Neurospora crassa Sulfate adenylyltransferase (cys-11) [Q7SE75]

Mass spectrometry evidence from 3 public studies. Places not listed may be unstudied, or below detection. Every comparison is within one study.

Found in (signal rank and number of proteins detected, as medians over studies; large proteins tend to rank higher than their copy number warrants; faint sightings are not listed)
• cultured cells | no. 92 of 3200 (2 studies, 59 to 130)
• mycelium | no. 180 of 3600 (1 study)
• conidia | no. 250 of 3600 (1 study)